Title: Fzd1 – Frizzled-1 in Mus musculus

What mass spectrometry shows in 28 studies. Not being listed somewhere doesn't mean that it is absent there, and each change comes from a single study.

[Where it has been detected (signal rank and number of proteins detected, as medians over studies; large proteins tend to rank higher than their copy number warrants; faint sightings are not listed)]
  colon	no. 2700 of 8200 (2 studies, 490 to 4800)
  superior mesenteric artery	no. 1500 of 2400 (1 study)
  fibroblasts	no. 2900 of 7900 (1 study)
  tenocytes	no. 2800 of 6200 (1 study)
  thoracic aorta	no. 3800 of 7900 (1 study)
  lung	no. 4200 of 9100 (2 studies, 4000 to 4400)
  cerebellum	no. 3700 of 6900 (1 study)
  cardiac outflow tract	no. 3600 of 6200 (1 study)
  kidney glomerulus	no. 4500 of 8800 (1 study)
  spleen	no. 4400 of 8100 (5 studies, 3300 to 5100)
  embryo head	no. 4300 of 7400 (1 study)
  ovary	no. 4200 of 6900 (2 studies, 3200 to 5100)
  kidney	no. 4600 of 7500 (2 studies, 4400 to 4700)
  somites	no. 4600 of 7500 (1 study)
  anterior presomitic mesoderm	no. 4700 of 7500 (1 study)
  podocytes	no. 4800 of 7400 (1 study)
  embryonic fibroblasts	no. 5400 of 8800 (1 study)
  visceral adipose tissue	no. 5400 of 8700 (1 study)
  posterior presomitic mesoderm	no. 5000 of 7400 (1 study)
  subcutaneous adipose tissue	no. 5700 of 8700 (1 study)
  hippocampus	no. 5700 of 8400 (1 study)

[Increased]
  bleomycin-induced fibrosis at day 28 vs healthy day 0, in lung tissue of mice: 1.8× (n=4)
  bleomycin (21 days) vs PBS, in wild type, in lung of adult C57BL/6J mice: 1.5× (n=3)
  bafilomycin A1 vs mock, in MutuDC dendritic cell line from mouse: 2.7× (n=3)

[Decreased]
  imiquimod with vehicle gel vs vehicle gel only, in back skin of adult mice: 2.2× (n=6)
  smooth muscle-specific LRP1 knockout vs wild type, in superior mesenteric artery of 14-week-old mice: 1.8× (n=4)

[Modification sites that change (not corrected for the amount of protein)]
  T234 O-GalNAc glycosylation (O70421): Galnt3 knockout vs wild type, in submandibular gland of six-month-old male mice: 1.3× higher (n=2)